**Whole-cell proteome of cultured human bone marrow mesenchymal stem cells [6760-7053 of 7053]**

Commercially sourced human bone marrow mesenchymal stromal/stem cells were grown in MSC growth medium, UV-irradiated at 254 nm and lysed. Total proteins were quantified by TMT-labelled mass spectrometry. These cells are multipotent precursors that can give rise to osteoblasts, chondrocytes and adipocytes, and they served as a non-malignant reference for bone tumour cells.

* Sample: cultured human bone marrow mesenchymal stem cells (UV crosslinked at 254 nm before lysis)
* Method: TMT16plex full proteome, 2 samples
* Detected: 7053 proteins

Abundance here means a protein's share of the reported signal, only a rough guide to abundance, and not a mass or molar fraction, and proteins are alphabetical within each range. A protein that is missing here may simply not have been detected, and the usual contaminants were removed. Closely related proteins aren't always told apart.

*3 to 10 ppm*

| gene | accession |
| --- | --- |
| ACAP3 | Q96P50 |
| AKIRIN2 | Q53H80 |
| AMBRA1 | A0A075B6T1 |
| ARG2 | P78540 |
| ARHGAP44 | E7ERK8 |
| ARRB1 | P49407 |
| ATAT1 | Q5SQI0 |
| ATF1 | P18846 |
| ATHL1 | E7EMA9 |
| AUTS2 | A0A087WVB5 |
| B3GNT9 | Q6UX72 |
| BBS9 | H7BZ69 |
| BCOR | H7BYY2 |
| BRPF1 | P55201 |
| CASP8AP2 | A0A087WTW5 |
| CCDC115 | B8ZZ99 |
| CCDC174 | A0A087WYA9 |
| CCDC28A | Q8IWP9 |
| CCDC85C | A6NKD9 |
| CCNT2 | O60583 |
| CD58 | B1AMW1 |
| CDC26 | Q8NHZ8 |
| CDC7 | B1AMW7 |
| CDH6 | D6RF86 |
| CENPU | Q71F23 |
| CHDH | Q8NE62 |
| CHRM2 | P08172 |
| CLGN | O14967 |
| CMIP | A0A087WU05 |
| CNGA3 | Q16281 |
| CNOT6 | Q9ULM6 |
| CYB5R4 | Q7L1T6 |
| DDX59 | Q5T1V6 |
| DGUOK | Q16854 |
| EBF1 | E5RFQ1 |
| EDEM1 | Q92611 |
| ENGASE | F8W925 |
| EPC1 | Q9H2F5 |
| FAM134C | K7EQI9 |
| FAM193A | E7EUR8 |
| FAM216A | Q8WUB2 |
| FAM98C | Q17RN3 |
| FLI1 | A0A0A0MSR4 |
| FOXP4 | B7ZBM3 |
| FZR1 | K7EQT1 |
| GAS2L3 | G3V1N3 |
| GMIP | Q9P107 |
| GNAO1 | P09471 |
| GPAM | Q5VW52 |
| GPR180 | Q86V85 |
| GSTCD | Q8NEC7 |
| HERPUD1 | Q15011 |
| HOXC4 | P09017 |
| HROB | Q8N3J3 |
| KANSL1 | A0A0G2JNB1 |
| KCTD9 | Q7L273 |
| KLF4 | O43474 |
| KLHL26 | Q53HC5 |
| L3MBTL2 | H0Y5M2 |
| LGR4 | Q9BXB1 |
| LIMK1 | E9PC47 |
| LPIN3 | Q9BQK8 |
| LSAMP | C9J5G3 |
| MARS2 | Q96GW9 |
| MEGF8 | Q7Z7M0 |
| MFSD5 | Q6N075 |
| MIB2 | D6RAZ0 |
| MRPL52 | Q86TS9 |
| MRS2 | Q9HD23 |
| MSL3 | Q8N5Y2 |
| MUM1 | A0A0D9SGJ8 |
| NBEAL2 | Q6ZNJ1 |
| NDRG2 | G3V4S9 |
| NDUFA13 | Q9P0J0 |
| NEMP1 | O14524 |
| NPRL3 | B7Z6Q0 |
| NRG1 | E7EX30 |
| PACC1 | Q9H813 |
| PATJ | Q8NI35 |
| PATZ1 | Q9HBE1 |
| PCDHGA11 | Q9Y5H2 |
| PIK3CD | O00329 |
| PLEKHG2 | H7BXC7 |
| PLEKHJ1 | K7EIW9 |
| PRELID1 | Q9Y255 |
| PRXL2A | Q9BRX8 |
| RAD54B | Q9Y620 |
| RBL2 | A0A0A0MTM7 |
| RBM4B | Q9BQ04 |
| RC3H2 | Q9HBD1 |
| RNF170 | Q96K19 |
| RNF4 | P78317 |
| RNFT1 | Q5M7Z0 |
| SAC3D1 | A6NKF1 |
| SCD5 | Q86SK9 |
| SEL1L3 | Q68CR1 |
| SENP5 | Q96HI0 |
| SEPSECS | Q9HD40 |
| SERINC1 | Q9NRX5 |
| SERINC5 | A0A0A0MTB0 |
| SLC12A7 | A0A0G2JNW7 |
| SLC6A15 | Q9H2J7 |
| SMAD1 | Q15797 |
| SNRK | Q9NRH2 |
| SPTLC3 | Q9NUV7 |
| SULT1E1 | H0Y8G0 |
| SURF2 | Q15527 |
| TCF4 | A0A0D9SG78 |
| TDRP | Q86YL5 |
| TEP1 | G3V5X7 |
| TMEM131L | A2VDJ0 |
| TNXB | A0A140T8Y3 |
| TRMT112 | F5GX77 |
| TRPM4 | Q8TD43 |
| TSPAN15 | H7C285 |
| TTC3 | P53804 |
| USP30 | B3KUS5 |
| XYLT1 | Q86Y38 |
| YPEL5 | P62699 |
| YY1AP1 | Q9H869 |
| ZBTB33 | Q86T24 |
| ZNF414 | M0R0Q5 |
| ZNF561 | A8KAD9 |
| ZNF7 | F5H290 |
| ZNF770 | H0YM59 |

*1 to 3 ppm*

| gene | protein id |
| --- | --- |
| ABCC5 | O15440 |
| ABHD18 | B7WP89 |
| ACADS | E9PE82 |
| ADAMTS12 | P58397 |
| AIG1 | A0A0A0MRA1 |
| AKIP1 | B4DGE2 |
| ALPK2 | Q86TB3 |
| AMPD3 | E9PKC5 |
| ANK2 | I6L894 |
| ANKRD46 | E5RFM7 |
| APEX2 | Q9UBZ4 |
| ARL13B | Q3SXY8 |
| ARL6IP4 | A0A0C4DG62 |
| ATP11A | E9PEJ6 |
| BAIAP2L2 | Q6UXY1 |
| BRMS1 | E9PJF5 |
| CA5B | C9JA11 |
| CASS4 | Q9NQ75 |
| CCBE1 | A0A0A0MS88 |
| CD99L2 | A0A0U1RQT8 |
| CDCA3 | Q99618 |
| CDKN1B | P46527 |
| CELF5 | Q8N6W0 |
| CEP63 | Q96MT8 |
| CHMP4C | Q96CF2 |
| CLUAP1 | I3L3S9 |
| CNKSR3 | Q6P9H4 |
| COCH | G3V5V4 |
| COP1 | Q8NHY2 |
| CTDSP2 | A0A087WWW2 |
| CYP27A1 | Q02318 |
| DDX60 | Q8IY21 |
| DFFB | B4DZS0 |
| DISP3 | Q9P2K9 |
| DNMT3B | Q9UBC3 |
| DPF3 | Q92784 |
| DTNA | Q9Y4J8 |
| EPT1 | A0A087WW58 |
| ERICH1 | Q86X53 |
| FAM20C | Q8IXL6 |
| FAM76A | Q8TAV0 |
| FANCA | O15360 |
| FANCB | Q8NB91 |
| FBXL12 | Q9NXK8 |
| FOXC1 | Q12948 |
| FRMPD3 | A0A0A0MSP7 |
| GIMAP4 | G5E9W9 |
| GLI3 | P10071 |
| GLRX5 | Q86SX6 |
| GLT8D2 | Q9H1C3 |
| GNAI1 | P63096 |
| GSE1 | H0Y613 |
| HAUS7 | H7BZF8 |
| HVCN1 | Q96D96 |
| IFNGR1 | P15260 |
| IFT57 | C9JB84 |
| IMPA2 | K7EL65 |
| ITM2C | C9JG41 |
| JADE3 | Q92613 |
| KAT5 | E9PJI1 |
| KATNBL1 | H0YL62 |
| KCNAB2 | Q13303 |
| KDM4B | A0A0C4DFL8 |
| KLF16 | Q9BXK1 |
| KMT5B | Q4FZB7 |
| LOXL3 | B8ZZT6 |
| LRP12 | Q9Y561 |
| LRP4 | O75096 |
| LTBP3 | E9PKW1 |
| MAN2A2 | H0YLB9 |
| MARCHF7 | Q9H992 |
| MECOM | A0A0C3SFZ7 |
| MED30 | Q96HR3 |
| METTL21A | C9JES0 |
| METTL2A | Q96IZ6 |
| MEX3A | A1L020 |
| MICA | Q29983 |
| MLLT3 | B1APT5 |
| MMAA | D6RIS5 |
| MPP7 | Q5T2T1 |
| MRFAP1 | A0A087WTY9 |
| MROH1 | E9PHY8 |
| MTG2 | Q5JXJ0 |
| MX1 | F8W8T1 |
| NABP2 | Q9BQ15 |
| NARF | A0A088AWN8 |
| NEK4 | E7EX48 |
| NOMO1 | A0A087X117 |
| NOS1AP | O75052 |
| NPEPL1 | H0YEP3 |
| NR2C1 | A0A087WUK4 |
| NSD1 | Q96L73 |
| PALM | O75781 |
| PAPOLG | Q9BWT3 |
| PEG10 | A0A087WUL4 |
| PFKFB4 | Q16877 |
| PKN3 | Q6P5Z2 |
| PPP1R14A | K7EJB8 |
| PPP1R14B | Q96C90 |
| PRDM15 | E7ER26 |
| PYGO2 | Q9BRQ0 |
| RAD54L2 | H0Y760 |
| RBM41 | Q96IZ5 |
| RGP1 | Q92546 |
| RHOB | P62745 |
| RILPL2 | Q969X0 |
| RSRC2 | Q7L4I2 |
| SGK3 | E5RHX2 |
| SH2B1 | Q9NRF2 |
| SLC39A1 | Q5T4K2 |
| SLC39A7 | A0A087WTX2 |
| SOX4 | Q06945 |
| SP1 | P08047 |
| SP3 | Q02447 |
| SPOCK1 | A0A0A0MQX7 |
| SPRY2 | A0A0A0MTG9 |
| SSBP4 | Q9BWG4 |
| TIAM1 | Q13009 |
| TNKS | E7EQ52 |
| TTLL4 | E7EX20 |
| TUSC1 | Q2TAM9 |
| TWSG1 | J3QS03 |
| UQCC4 | Q4G0I0 |
| USP54 | Q70EL1 |
| UVSSA | Q2YD98 |
| WWC1 | Q8IX03 |
| XPA | F2Z2T2 |
| YBEY | P58557 |
| ZC3H12A | Q5D1E8 |
| ZDHHC18 | Q9NUE0 |
| ZKSCAN8 | Q15776 |
| ZNF16 | P17020 |
| ZNF184 | Q99676 |
| ZNF280D | H0YL38 |
| ZNF48 | Q96MX3 |
| ZSCAN18 | A0A0C4DG78 |
| ZXDC | Q2QGD7 |

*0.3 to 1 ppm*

| gene | accession |
| --- | --- |
| ANKRD12 | Q6UB98 |
| AXIN1 | O15169 |
| CIBAR1 | A1XBS5 |
| DAPK1 | P53355 |
| DLG3 | Q5JUW8 |
| DLX6 | G3V471 |
| ESRRA | H0YGT3 |
| FAM160A2 | E9PJK5 |
| FASTKD3 | Q14CZ7 |
| HSPB6 | K7EP04 |
| INSR | P06213 |
| MBTD1 | Q05BQ5 |
| NBEA | A0A0D9SF28 |
| NDOR1 | Q9UHB4 |
| NFIB | A0A0A0MRX8 |
| PPP1R13B | Q96KQ4 |
| PRR3 | P79522 |
| PTPDC1 | A0A087WTF0 |
| RAD9A | Q99638 |
| RASA4B | C9J798 |
| SOX13 | H0YDQ5 |
| SPRED2 | C9JG63 |
| SUMF1 | E9PF05 |
| TBC1D8 | J3KQ40 |
| ZBTB24 | O43167 |
| ZNF3 | P17036 |
| ZNF444 | Q8N0Y2 |
| ZNF516 | Q92618 |
| ZNF827 | Q17R98 |
| ZUP1 | Q96AP4 |

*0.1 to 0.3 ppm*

| symbol | accession |
| --- | --- |
| RBP1 | A0A0A0MQT0 |
| SHPRH | A0A0D9SFM0 |